## Plasmodium falciparum PF3D7_0519600 (Zinc finger protein, putative)

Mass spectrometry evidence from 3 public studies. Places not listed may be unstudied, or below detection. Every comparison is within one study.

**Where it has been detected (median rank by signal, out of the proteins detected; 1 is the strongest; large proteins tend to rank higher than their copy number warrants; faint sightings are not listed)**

gametocytes; no. 640 of 4300 (1 study)
asexual blood stage (Plasmodium falciparum with Homo sapiens); no. 2200 of 5900 (1 study)
cultured cells; no. 1800 of 3800 (2 studies, 1500 to 2100)